Protein content of a human papillary thyroid carcinoma lymph node metastasis (rows 1–335 of 2012)

A lymph node metastasis from a papillary thyroid carcinoma patient was analysed by label-free data-independent mass spectrometry. Papillary thyroid carcinoma commonly spreads to neck lymph nodes, where tumour cells derived from the thyroid follicular epithelium grow among lymphoid and stromal cells.

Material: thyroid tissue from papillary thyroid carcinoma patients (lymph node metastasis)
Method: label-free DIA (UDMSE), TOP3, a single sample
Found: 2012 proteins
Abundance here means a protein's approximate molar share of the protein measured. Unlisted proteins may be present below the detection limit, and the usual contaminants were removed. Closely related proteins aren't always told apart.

rank	gene	protein_id	name	share (%)
1	ALB	P02768	Albumin	1.8
2	ACTG1	P63261	Actin, cytoplasmic 2	1.2
3	TG	P01266	Thyroglobulin	0.86
4	VIM	P08670	Vimentin	0.77
5	P0DOX7	P0DOX7	Immunoglobulin kappa light chain	0.75
6	P0DOX5	P0DOX5	Immunoglobulin gamma-1 heavy chain	0.75
7	GAPDH	P04406	Glyceraldehyde-3-phosphate dehydrogenase	0.74
8	HBA1	P69905	Hemoglobin subunit alpha	0.66
9	H4C1	P62805	Histone H4	0.65
10	TF	P02787	Serotransferrin	0.59
11	SERPINA1	P01009	Alpha-1-antitrypsin	0.57
12	ANXA1	P04083	Annexin A1	0.55
13	GSTP1	P09211	Glutathione S-transferase P	0.55
14	PEBP1	P30086	Phosphatidylethanolamine-binding protein 1	0.52
15	APOA1	P02647	Apolipoprotein A-I	0.51
16	IGLC2	P0DOY2	Immunoglobulin lambda constant 2	0.51
17	IGHG2	P01859	Immunoglobulin heavy constant gamma 2	0.47
18	EEF1A1	P68104	Elongation factor 1-alpha 1	0.47
19	LMNA	P02545	Prelamin-A/C	0.46
20	HBB	P68871	Hemoglobin subunit beta	0.46
21	S100A6	P06703	Protein S100-A6	0.45
22	TPI1	P60174	Triosephosphate isomerase	0.45
23	ACTC1	P68032	Actin, alpha cardiac muscle 1	0.44
24	PKM	P14618	Pyruvate kinase PKM	0.43
25	KRT18	P05783	Keratin, type I cytoskeletal 18	0.42
26	H2BC9	Q93079	Histone H2B type 1-H	0.41
27	H2BC12L	P57053	Histone H2B type F-S	0.41
28	CTSB	P07858	Cathepsin B	0.41
29	PPIA	P62937	Peptidyl-prolyl cis-trans isomerase A	0.4
30	ENO1	P06733	Alpha-enolase	0.39
31	ANXA2	P07355	Annexin A2	0.39
32	SOD1	P00441	Superoxide dismutase [Cu-Zn]	0.38
33	IGHA1	P01876	Immunoglobulin heavy constant alpha 1	0.38
34	H3-3A	P84243	Histone H3.3	0.37
35	ANXA5	P08758	Annexin A5	0.37
36	FTL	P02792	Ferritin light chain	0.37
37	LUM	P51884	Lumican	0.36
38	PDIA3	P30101	Protein disulfide-isomerase A3	0.36
39	CLU	P10909	Clusterin	0.36
40	PFN1	P07737	Profilin-1	0.34
41	PGK1	P00558	Phosphoglycerate kinase 1	0.34
42	GC	P02774	Vitamin D-binding protein	0.33
43	H2AC21	Q8IUE6	Histone H2A type 2-B	0.33
44	HSPA5	P11021	Endoplasmic reticulum chaperone BiP	0.32
45	HSP90B1	P14625	Endoplasmin	0.32
46	TUBB4B	P68371	Tubulin beta-4B chain	0.32
47	CALR	P27797	Calreticulin	0.31
48	SYNM	O15061	Synemin	0.31
49	RPS27A	P62979	Ubiquitin-ribosomal protein eS31 fusion protein	0.31
50	CFL1	P23528	Cofilin-1	0.31
51	NID2	Q14112	Nidogen-2	0.3
52	PARK7	Q99497	Parkinson disease protein 7	0.3
53	HSPB1	P04792	Heat shock protein beta-1	0.3
54	KRT19	P08727	Keratin, type I cytoskeletal 19	0.29
55	HNRNPU	Q00839	Heterogeneous nuclear ribonucleoprotein U	0.29
56	H3C1	P68431	Histone H3.1	0.29
57	FN1	P02751	Fibronectin	0.29
58	TUBB	P07437	Tubulin beta chain	0.29
59	COL6A1	P12109	Collagen alpha-1(VI) chain	0.29
60	COL6A3	P12111	Collagen alpha-3(VI) chain	0.28
61	TUBA1A	Q71U36	Tubulin alpha-1A chain	0.28
62	APOA2	P02652	Apolipoprotein A-II	0.28
63	NPC2	P61916	NPC intracellular cholesterol transporter 2	0.28
64	LGALS1	P09382	Galectin-1	0.28
65	GSN	P06396	Gelsolin	0.28
66	YWHAZ	P63104	14-3-3 protein zeta/delta	0.27
67	KRT8	P05787	Keratin, type II cytoskeletal 8	0.27
68	C3	P01024	Complement C3	0.27
69	FGG	P02679	Fibrinogen gamma chain	0.26
70	HSPA1A	P0DMV8	Heat shock 70 kDa protein 1A	0.26
71	HBD	P02042	Hemoglobin subunit delta	0.26
72	S100A11	P31949	Protein S100-A11	0.26
73	HPX	P02790	Hemopexin	0.26
74	FGB	P02675	Fibrinogen beta chain	0.26
75	FKBP1A	P62942	Peptidyl-prolyl cis-trans isomerase FKBP1A	0.26
76	MSN	P26038	Moesin	0.25
77	HSPA8	P11142	Heat shock cognate 71 kDa protein	0.25
78	TUBA4A	P68366	Tubulin alpha-4A chain	0.25
79	PRDX1	Q06830	Peroxiredoxin-1	0.25
80	CALM1	P0DP23	Calmodulin-1	0.24
81	DNAH5	Q8TE73	Dynein axonemal heavy chain 5	0.24
82	H2AX	P16104	Histone H2AX	0.24
83	CLIC1	O00299	Chloride intracellular channel protein 1	0.23
84	BGN	P21810	Biglycan	0.23
85	TKT	P29401	Transketolase	0.22
86	TAGLN	Q01995	Transgelin	0.22
87	H1-4	P10412	Histone H1.4	0.22
88	ATP5F1A	P25705	ATP synthase F(1) complex subunit alpha, mitochondrial	0.22
89	TUBA1C	Q9BQE3	Tubulin alpha-1C chain	0.22
90	PRDX6	P30041	Peroxiredoxin-6	0.22
91	FTH1	P02794	Ferritin heavy chain	0.21
92	ALDOA	P04075	Fructose-bisphosphate aldolase A	0.21
93	IGHG3	P01860	Immunoglobulin heavy constant gamma 3	0.21
94	TAGLN2	P37802	Transgelin-2	0.21
95	UBA1	P22314	Ubiquitin-like modifier-activating enzyme 1	0.2
96	PRDX5	P30044	Peroxiredoxin-5, mitochondrial	0.2
97	HNRNPK	P61978	Heterogeneous nuclear ribonucleoprotein K	0.2
98	MYL6	P60660	Myosin light polypeptide 6	0.2
99	HNRNPA2B1	P22626	Heterogeneous nuclear ribonucleoproteins A2/B1	0.2
100	PRDX2	P32119	Peroxiredoxin-2	0.2
101	CA1	P00915	Carbonic anhydrase 1	0.2
102	ATP5F1B	P06576	ATP synthase F(1) complex subunit beta, mitochondrial	0.2
103	CP	P00450	Ceruloplasmin	0.19
104	IGHG4	P01861	Immunoglobulin heavy constant gamma 4	0.19
105	NPM1	P06748	Nucleophosmin	0.19
106	GOLGB1	Q14789	Golgin subfamily B member 1	0.19
107	MYL12A	P19105	Myosin regulatory light chain 12A	0.19
108	PDIA4	P13667	Protein disulfide-isomerase A4	0.19
109	MACF1	Q9UPN3	Microtubule-actin cross-linking factor 1, isoforms 1/2/3/4/5	0.19
110	HSP90AA1	P07900	Heat shock protein HSP 90-alpha	0.19
111	AK1	P00568	Adenylate kinase isoenzyme 1	0.18
112	SF3B3	Q15393	Splicing factor 3B subunit 3	0.18
113	ARHGDIB	P52566	Rho GDP-dissociation inhibitor 2	0.18
114	PRKDC	P78527	DNA-dependent protein kinase catalytic subunit	0.18
115	S100A1	P23297	Protein S100-A1	0.18
116	CAP1	Q01518	Adenylyl cyclase-associated protein 1	0.18
117	CTSD	P07339	Cathepsin D	0.18
118	TRIP11	Q15643	Thyroid receptor-interacting protein 11	0.18
119	PRELP	P51888	Prolargin	0.18
120	FGA	P02671	Fibrinogen alpha chain	0.18
121	COL6A2	P12110	Collagen alpha-2(VI) chain	0.18
122	CAPG	P40121	Macrophage-capping protein	0.17
123	ACTN4	O43707	Alpha-actinin-4	0.17
124	AHSG	P02765	Alpha-2-HS-glycoprotein	0.17
125	FLNA	P21333	Filamin-A	0.17
126	SELENBP1	Q13228	Methanethiol oxidase	0.17
127	VPS13B	Q7Z7G8	Intermembrane lipid transfer protein VPS13B	0.17
128	A2M	P01023	Alpha-2-macroglobulin	0.17
129	KNG1	P01042	Kininogen-1	0.17
130	HP	P00738	Haptoglobin	0.17
131	H1-2	P16403	Histone H1.2	0.17
132	HSP90AB1	P08238	Heat shock protein HSP 90-beta	0.17
133	PDIA6	Q15084	Protein disulfide-isomerase A6	0.16
134	DST	Q03001	Dystonin	0.16
135	RAD50	Q92878	DNA repair protein RAD50	0.16
136	LDHB	P07195	L-lactate dehydrogenase B chain	0.16
137	MDH1	P40925	Malate dehydrogenase, cytoplasmic	0.16
138	SYNE1	Q8NF91	Nesprin-1	0.16
139	TTR	P02766	Transthyretin	0.16
140	PPIB	P23284	Peptidyl-prolyl cis-trans isomerase B	0.16
141	IQGAP1	P46940	Ras GTPase-activating-like protein IQGAP1	0.16
142	H3C15	Q71DI3	Histone H3.2	0.16
143	YWHAE	P62258	14-3-3 protein epsilon	0.16
144	LAMA5	O15230	Laminin subunit alpha-5	0.16
145	CNDP2	Q96KP4	Cytosolic non-specific dipeptidase	0.15
146	UTRN	P46939	Utrophin	0.15
147	RPS8	P62241	Small ribosomal subunit protein eS8	0.15
148	SERPINC1	P01008	Antithrombin-III	0.15
149	COL14A1	Q05707	Collagen alpha-1(XIV) chain	0.15
150	PGM1	P36871	Phosphoglucomutase-1	0.15
151	HNRNPC	P07910	Heterogeneous nuclear ribonucleoproteins C1/C2	0.15
152	MACROH2A1	O75367	Core histone macro-H2A.1	0.15
153	EEF2	P13639	Elongation factor 2	0.15
154	ANXA4	P09525	Annexin A4	0.15
155	CLTC	Q00610	Clathrin heavy chain 1	0.15
156	HSPG2	P98160	Basement membrane-specific heparan sulfate proteoglycan core protein	0.15
157	H1-0	P07305	Histone H1.0	0.15
158	PGAM1	P18669	Phosphoglycerate mutase 1	0.15
159	YWHAB	P31946	14-3-3 protein beta/alpha	0.15
160	VCL	P18206	Vinculin	0.14
161	SORD	Q00796	Sorbitol dehydrogenase	0.14
162	ACTR1A	P61163	Alpha-centractin	0.14
163	APOH	P02749	Beta-2-glycoprotein 1	0.14
164	HNRNPA3	P51991	Heterogeneous nuclear ribonucleoprotein A3	0.14
165	GARS1	P41250	Glycine--tRNA ligase	0.14
166	MYH9	P35579	Myosin-9	0.14
167	VTN	P04004	Vitronectin	0.14
168	HNRNPA1	P09651	Heterogeneous nuclear ribonucleoprotein A1	0.14
169	H2BC26	Q8N257	Histone H2B type 3-B	0.14
170	MDH2	P40926	Malate dehydrogenase, mitochondrial	0.14
171	VDAC1	P21796	Non-selective voltage-gated ion channel VDAC1	0.14
172	BAHCC1	Q9P281	BAH and coiled-coil domain-containing protein 1	0.14
173	KIF21B	O75037	Kinesin-like protein KIF21B	0.14
174	VCP	P55072	Transitional endoplasmic reticulum ATPase	0.14
175	ANXA6	P08133	Annexin A6	0.13
176	WDR1	O75083	WD repeat-containing protein 1	0.13
177	P4HB	P07237	Protein disulfide-isomerase	0.13
178	A1BG	P04217	Alpha-1B-glycoprotein	0.13
179	FLNB	O75369	Filamin-B	0.13
180	AGT	P01019	Angiotensinogen	0.13
181	LDHA	P00338	L-lactate dehydrogenase A chain	0.13
182	ARHGDIA	P52565	Rho GDP-dissociation inhibitor 1	0.13
183	P0DOX8	P0DOX8	Immunoglobulin lambda-1 light chain	0.13
184	RPL30	P62888	Large ribosomal subunit protein eL30	0.13
185	TALDO1	P37837	Transaldolase	0.13
186	HNRNPD	Q14103	Heterogeneous nuclear ribonucleoprotein D0	0.13
187	RPLP0	P05388	Large ribosomal subunit protein uL10	0.12
188	C4B	P0C0L5	Complement C4-B	0.12
189	AHNAK	Q09666	Neuroblast differentiation-associated protein AHNAK	0.12
190	SERPINA3	P01011	Alpha-1-antichymotrypsin	0.12
191	S100A13	Q99584	Protein S100-A13	0.12
192	GANAB	Q14697	Neutral alpha-glucosidase AB	0.12
193	LCP1	P13796	Plastin-2	0.12
194	H2AC4	P04908	Histone H2A type 1-B/E	0.12
195	RPL23	P62829	Large ribosomal subunit protein uL14	0.12
196	OGN	P20774	Mimecan	0.12
197	AKR1A1	P14550	Aldo-keto reductase family 1 member A1	0.12
198	ALDOC	P09972	Fructose-bisphosphate aldolase C	0.12
199	TNC	P24821	Tenascin	0.12
200	ALDH1A1	P00352	Aldehyde dehydrogenase 1A1	0.12
201	FHAD1	B1AJZ9	Forkhead-associated domain-containing protein 1	0.12
202	RPS4X	P62701	Small ribosomal subunit protein eS4, X isoform	0.12
203	PRDX3	P30048	Thioredoxin-dependent peroxide reductase, mitochondrial	0.12
204	ANXA3	P12429	Annexin A3	0.11
205	XRCC6	P12956	X-ray repair cross-complementing protein 6	0.11
206	FHL1	Q13642	Four and a half LIM domains protein 1	0.11
207	SET	Q01105	Protein SET	0.11
208	CAT	P04040	Catalase	0.11
209	B2M	P61769	Beta-2-microglobulin	0.11
210	CSTB	P04080	Cystatin-B	0.11
211	RPL12	P30050	Large ribosomal subunit protein uL11	0.11
212	LAMC1	P11047	Laminin subunit gamma-1	0.11
213	EZR	P15311	Ezrin	0.11
214	ACTN1	P12814	Alpha-actinin-1	0.11
215	HNRNPH1	P31943	Heterogeneous nuclear ribonucleoprotein H	0.11
216	MDN1	Q9NU22	Midasin	0.11
217	BANF1	O75531	Barrier-to-autointegration factor	0.1
218	PCBP1	Q15365	Poly(rC)-binding protein 1	0.1
219	RPL22	P35268	Large ribosomal subunit protein eL22	0.1
220	RYR3	Q15413	Ryanodine receptor 3	0.1
221	PLEC	Q15149	Plectin	0.1
222	RNH1	P13489	Ribonuclease inhibitor	0.1
223	RPSA	P08865	Small ribosomal subunit protein uS2	0.1
224	DES	P17661	Desmin	0.1
225	RAN	P62826	GTP-binding nuclear protein Ran	0.099
226	DEFA3	P59666	Neutrophil defensin 3	0.099
227	H2AZ2	Q71UI9	Histone H2A.V	0.099
228	RNF213	Q63HN8	E3 ubiquitin-protein ligase RNF213	0.099
229	IGHV3-23	P01764	Immunoglobulin heavy variable 3-23	0.098
230	RACK1	P63244	Small ribosomal subunit protein RACK1	0.097
231	CAVIN1	Q6NZI2	Caveolae-associated protein 1	0.097
232	PLS3	P13797	Plastin-3	0.097
233	RPL17	P18621	Large ribosomal subunit protein uL22	0.096
234	HDGF	P51858	Hepatoma-derived growth factor	0.096
235	RPS3A	P61247	Small ribosomal subunit protein eS1	0.096
236	S100A10	P60903	Protein S100-A10	0.096
237	XRCC5	P13010	X-ray repair cross-complementing protein 5	0.095
238	GPI	P06744	Glucose-6-phosphate isomerase	0.095
239	APOE	P02649	Apolipoprotein E	0.095
240	RPL18	Q07020	Large ribosomal subunit protein eL18	0.094
241	SPTA1	P02549	Spectrin alpha chain, erythrocytic 1	0.094
242	TINAGL1	Q9GZM7	Tubulointerstitial nephritis antigen-like	0.094
243	BLVRB	P30043	Flavin reductase (NADPH)	0.093
244	EIF5A	P63241	Eukaryotic translation initiation factor 5A-1	0.093
245	CRIP2	P52943	Cysteine-rich protein 2	0.093
246	LMNB1	P20700	Lamin-B1	0.092
247	VWA1	Q6PCB0	von Willebrand factor A domain-containing protein 1	0.092
248	LMNB2	Q03252	Lamin-B2	0.092
249	CBR1	P16152	Carbonyl reductase [NADPH] 1	0.092
250	RPS3	P23396	Small ribosomal subunit protein uS3	0.092
251	DNAH11	Q96DT5	Dynein axonemal heavy chain 11	0.091
252	ECHS1	P30084	Enoyl-CoA hydratase, mitochondrial	0.091
253	CAVIN2	O95810	Caveolae-associated protein 2	0.091
254	CTSH	P09668	Pro-cathepsin H	0.091
255	HNRNPM	P52272	Heterogeneous nuclear ribonucleoprotein M	0.09
256	VDAC2	P45880	Non-selective voltage-gated ion channel VDAC2	0.09
257	IGKV3-20	P01619	Immunoglobulin kappa variable 3-20	0.09
258	RPLP1	P05386	Large ribosomal subunit protein P1	0.09
259	RPL9	P32969	Large ribosomal subunit protein uL6	0.089
260	HSPD1	P10809	60 kDa heat shock protein, mitochondrial	0.089
261	APOA4	P06727	Apolipoprotein A-IV	0.088
262	PDLIM1	O00151	PDZ and LIM domain protein 1	0.088
263	SYNE2	Q8WXH0	Nesprin-2	0.087
264	LAMB1	P07942	Laminin subunit beta-1	0.087
265	CSRP1	P21291	Cysteine and glycine-rich protein 1	0.087
266	CFB	P00751	Complement factor B	0.087
267	DYNC2H1	Q8NCM8	Cytoplasmic dynein 2 heavy chain 1	0.087
268	CAPNS1	P04632	Calpain small subunit 1	0.086
269	AKR1B1	P15121	Aldo-keto reductase family 1 member B1	0.085
270	YWHAQ	P27348	14-3-3 protein theta	0.085
271	GDI2	P50395	Rab GDP dissociation inhibitor beta	0.085
272	ALDH3A2	P51648	Aldehyde dehydrogenase family 3 member A2	0.084
273	IGHV4-59	P01825	Immunoglobulin heavy variable 4-59	0.084
274	DCN	P07585	Decorin	0.082
275	RPL5	P46777	Large ribosomal subunit protein uL18	0.082
276	ATIC	P31939	Bifunctional purine biosynthesis protein ATIC	0.082
277	TRANK1	O15050	TPR and ankyrin repeat-containing protein 1	0.081
278	DDX39B	Q13838	Spliceosome RNA helicase DDX39B	0.081
279	LHPP	Q9H008	Phospholysine phosphohistidine inorganic pyrophosphate phosphatase	0.081
280	ABHD14B	Q96IU4	Putative protein-lysine deacylase ABHD14B	0.08
281	CALD1	Q05682	Caldesmon	0.08
282	SYNCRIP	O60506	Heterogeneous nuclear ribonucleoprotein Q	0.08
283	PLG	P00747	Plasminogen	0.08
284	PTBP1	P26599	Polypyrimidine tract-binding protein 1	0.08
285	RPL7	P18124	Large ribosomal subunit protein uL30	0.08
286	HNRNPL	P14866	Heterogeneous nuclear ribonucleoprotein L	0.079
287	RPS6	P62753	Small ribosomal subunit protein eS6	0.079
288	COL1A1	P02452	Collagen alpha-1(I) chain	0.079
289	SEPTIN2	Q15019	Septin-2	0.079
290	SAR1A	Q9NR31	Small COPII coat GTPase SAR1A	0.079
291	RUVBL1	Q9Y265	RuvB-like 1	0.079
292	GSR	P00390	Glutathione reductase, mitochondrial	0.078
293	ORM2	P19652	Alpha-1-acid glycoprotein 2	0.078
294	AGRN	O00468	Agrin	0.078
295	RYR2	Q92736	Ryanodine receptor 2	0.077
296	HADHA	P40939	Trifunctional enzyme subunit alpha, mitochondrial	0.077
297	PLIN3	O60664	Perilipin-3	0.077
298	NUTF2	P61970	Nuclear transport factor 2	0.076
299	CORO1A	P31146	Coronin-1A	0.076
300	ESD	P10768	S-formylglutathione hydrolase	0.076
301	HNRNPR	O43390	Heterogeneous nuclear ribonucleoprotein R	0.076
302	IGHM	P01871	Immunoglobulin heavy constant mu	0.076
303	ITIH1	P19827	Inter-alpha-trypsin inhibitor heavy chain H1	0.076
304	RPL32	P62910	Large ribosomal subunit protein eL32	0.076
305	RBMX	P38159	RNA-binding motif protein, X chromosome	0.075
306	GSTM3	P21266	Glutathione S-transferase Mu 3	0.075
307	WARS1	P23381	Tryptophan--tRNA ligase, cytoplasmic	0.075
308	TGFBI	Q15582	Transforming growth factor-beta-induced protein ig-h3	0.075
309	ACTR3	P61158	Actin-related protein 3	0.075
310	TRIM28	Q13263	Transcription intermediary factor 1-beta	0.075
311	SFPQ	P23246	Splicing factor, proline- and glutamine-rich	0.075
312	DSP	P15924	Desmoplakin	0.075
313	IGKV2-40	A0A087WW87	Immunoglobulin kappa variable 2-40	0.074
314	RPS11	P62280	Small ribosomal subunit protein uS17	0.074
315	IGLV3-9	A0A075B6K5	Immunoglobulin lambda variable 3-9	0.074
316	ASPN	Q9BXN1	Asporin	0.074
317	RPL4	P36578	Large ribosomal subunit protein uL4	0.074
318	ITIH2	P19823	Inter-alpha-trypsin inhibitor heavy chain H2	0.074
319	COPA	P53621	Coatomer subunit alpha	0.074
320	LYZ	P61626	Lysozyme C	0.073
321	P0DOX2	P0DOX2	Immunoglobulin alpha-2 heavy chain	0.073
322	ASAH1	Q13510	Acid ceramidase	0.072
323	RPL27	P61353	Large ribosomal subunit protein eL27	0.072
324	COTL1	Q14019	Coactosin-like protein	0.072
325	MIF	P14174	Macrophage migration inhibitory factor	0.072
326	S100A4	P26447	Protein S100-A4	0.072
327	PGD	P52209	6-phosphogluconate dehydrogenase, decarboxylating	0.072
328	S100A8	P05109	Protein S100-A8	0.071
329	RPS18	P62269	Small ribosomal subunit protein uS13	0.071
330	RRBP1	Q9P2E9	Ribosome-binding protein 1	0.071
331	RPS7	P62081	Small ribosomal subunit protein eS7	0.071
332	DPYSL2	Q16555	Dihydropyrimidinase-related protein 2	0.071
333	NONO	Q15233	Non-POU domain-containing octamer-binding protein	0.07
334	RPL7A	P62424	Large ribosomal subunit protein eL8	0.07
335	FUS	P35637	RNA-binding protein FUS	0.07

Thyroglobulin ranks among the most abundant proteins, marking thyroid-derived tumour cells within the node, and keratin 18 points to their epithelial origin. Immunoglobulin chains and serum proteins such as albumin, transferrin and alpha-1-antitrypsin are plentiful, as expected for a lymph node with its blood supply, so the list mixes tumour, immune and blood contributions.